== Aedes aegypti 5571798 (Agenet-like domain-containing protein) [A0A6I8THB0] ==

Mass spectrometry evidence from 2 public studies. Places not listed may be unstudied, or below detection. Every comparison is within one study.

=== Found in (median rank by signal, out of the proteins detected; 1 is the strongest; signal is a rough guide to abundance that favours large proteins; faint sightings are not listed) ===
  testis (Aedes aegypti with Wolbachia pipientis) — no. 500 of 2400 (1 study)
  Aag-2 cells (Aedes aegypti with Chikungunya virus) — no. 730 of 1300 (1 study)
  Aag-2 cells — no. 860 of 1400 (1 study)

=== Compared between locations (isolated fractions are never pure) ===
  early embryo vs testis [Aedes aegypti]: 5.6-fold lower (n=3)